SEPTIN5 Septin, Gallus gallus

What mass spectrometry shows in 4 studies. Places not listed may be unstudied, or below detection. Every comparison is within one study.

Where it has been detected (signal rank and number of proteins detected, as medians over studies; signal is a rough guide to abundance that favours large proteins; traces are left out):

brain	rank 460 of 6300 (1 study)
DT40 cells	rank 640 of 4100 (1 study)
embryonic fibroblasts	rank 580 of 2300 (1 study)
liver	rank 2600 of 5300 (1 study)